Title: Homo sapiens ZNF189 – Zinc finger protein 189 [O75820]

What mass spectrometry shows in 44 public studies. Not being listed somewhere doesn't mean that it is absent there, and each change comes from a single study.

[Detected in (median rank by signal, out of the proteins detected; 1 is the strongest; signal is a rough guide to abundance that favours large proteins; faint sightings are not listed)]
- RPTEC/TERT1 cells | no. 1100 of 4000 (1 study)
- HT-1080 cells | no. 2800 of 8200 (1 study)
- T-REx-293 cells | no. 3300 of 8900 (1 study)
- D283 Med cells | no. 3700 of 9600 (1 study)
- HepG2 cells | no. 3600 of 8200 (4 studies, 1800 to 5600)
- adrenal gland | no. 3300 of 6300 (1 study)
- Merkel cell carcinoma xenograft tumor (Homo sapiens with Mus musculus) | no. 5000 of 11000 (1 study)
- cancer cell lines | no. 4100 of 7300 (1 study)
- MAST109 cells | no. 5100 of 8700 (1 study)
- Flp-In T-REx 293 cells | no. 5100 of 8300 (1 study)
- Mast97 cells | no. 5200 of 8700 (1 study)
- KCNR cells | no. 5300 of 8700 (1 study)
- pancreatic islets | no. 4700 of 6900 (1 study)
- SEM cells | no. 5100 of 8100 (1 study)
- KYSE-270 cells | no. 5200 of 8300 (1 study)
- Huh7 cells | no. 5400 of 8600 (2 studies, 4400 to 6400)
- medulloblastoma | no. 5300 of 8200 (1 study)
- medulloblastoma tumor | no. 5400 of 8300 (1 study)
- SH-SY5Y cells | no. 5700 of 8700 (1 study)
- induced pluripotent stem cells | no. 5800 of 8500 (2 studies, 5100 to 6600)
- NCI-H660 cells | no. 6200 of 9500 (1 study)
- HEK293 cells | no. 6500 of 9900 (2 studies, 5800 to 7100)
- LS180 cells | no. 7300 of 11000 (1 study)

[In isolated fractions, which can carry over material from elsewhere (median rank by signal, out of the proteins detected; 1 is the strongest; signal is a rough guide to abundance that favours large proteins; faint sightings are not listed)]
- HEK293T cells, microsomes | no. 530 of 5600 (1 study)

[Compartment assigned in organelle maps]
- high-density nucleosol, including ribosome | HCC827 cells, MCF7 cells, NCI-H322 cells, U251 cells
- nucleus | NCI-H2009 cells, NCI-H727 cells, iNeurons

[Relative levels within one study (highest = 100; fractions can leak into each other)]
- MHH-CALL-3 cells 100, COG-LL-402h cells 81, RCH-ACV cells 78, REH cells 77, down to BE-13 cells 35
- fractions of HEK293T cells: microsomes 100, SEC61b-positive ER membrane vesicles 47, whole 38

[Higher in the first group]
- human DLD-1 colorectal cancer cells | WEHI-092 (10 µM, 6 h) vs DMSO | 1.8-fold (n=5)
- human DLD-1 colorectal adenocarcinoma cells | WEHI-092 (6 h) vs DMSO | 1.8-fold (n=5)
- human HEK293T cells | chronic heat stress 39 °C for 1 day vs 37 °C, wild type | 1.7-fold (n=3)
- human HEK293T cells | MG132 vs DMSO in cysteine-free medium | 1.8-fold (n=4)
- human HT-1080 fibrosarcoma cells | elesclomol with CuCl2 vs vehicle (DMSO) | 1.3-fold (n=3)
- human KOLF2.1J iPSCs differentiated into neurons in culture | day 7 of neuronal differentiation vs undifferentiated iPSCs | 2.3-fold (n=5)
- human Ff-I01 iPSCs differentiated into hepatocyte-like cells in 2D culture | day 7 of differentiation vs day 0 iPSCs | 2-fold (n=3)
- human Ff-I01 iPSCs differentiated into hepatocyte-like cells in 2D culture | day 9 of differentiation vs day 0 iPSCs | 2.1-fold (n=3)
- human Ff-I01 iPSCs differentiated into hepatocyte-like cells in 2D culture | day 11 of differentiation vs day 0 iPSCs | 2.8-fold (n=3)
- human Ff-I01 iPSCs differentiated into hepatocyte-like cells in 2D culture | day 13 of differentiation vs day 0 iPSCs | 4-fold (n=3)
- human Ff-I01 iPSCs differentiated into hepatocyte-like cells in 2D culture | day 17 of differentiation vs day 0 iPSCs | 2.5-fold (n=2)
- early-stage non-small cell lung cancer tumours | large cell neuroendocrine carcinoma vs adenocarcinoma | 1.4-fold (n=10)

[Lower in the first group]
- human A375 melanoma cells | riboflavin-deficient vs 1 µM riboflavin medium, 144 h | 1.9-fold (n=5)
- total lysate of human IMR90 lung fibroblasts | replicative senescent vs proliferative | quantified only in Proliferative (n=4)
- induced hepatocytes differentiated from human iPSCs in culture vs human induced pluripotent stem cells | induced hepatocytes vs iPSCs, both control | 1.6-fold (n=5)
- human iPSC-derived endothelial cells vs human induced pluripotent stem cells | iPSC-derived endothelial cells (day 21) vs undifferentiated iPSCs | 11-fold (n=3)
- human induced pluripotent stem cells differentiated into keratinocytes in culture | day 17 of differentiation vs day 0 | 1.7-fold (n=5)
- immortalized human KM155C25 skeletal muscle satellite cells | differentiation day 3 (72 h) vs proliferating myoblasts (day -1) | 1.3-fold (n=3)
- immortalized human KM155C25 skeletal muscle satellite cells | differentiation day 4 (96 h) vs proliferating myoblasts (day -1) | 1.4-fold (n=3)

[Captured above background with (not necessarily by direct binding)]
- engineered vascular tissues (fibrin-based 3D hydrogels) from primary human aortic smooth muscle cells, deglycosylated | guanidine-extracted ECM-enriched fraction vs tissue lysis buffer soluble fraction | quantified only in GuHCl ECM (n=7)
- anti-FLAG pull-downs from human HEK293T cells | FLAG-SCRIB pull-down vs control pull-down | quantified only in SCRIB bait (n=9)

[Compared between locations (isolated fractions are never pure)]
- human HEK293T cells expressing cleavable epitope-tagged SEC61b | microsomes vs cell lysate | 2.5-fold higher (n=3)
- human neural stem cells | nucleus vs whole cell input | 1.6-fold higher (n=4)
- human neural stem cells | nucleus vs cytosol | 1.6-fold higher (n=4)

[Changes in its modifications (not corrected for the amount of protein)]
- S143 phosphorylation (O75820): human pluripotent stem cells differentiating into cerebral organoids | 4 days vs 0 min of differentiation | 1.5-fold higher (n=4)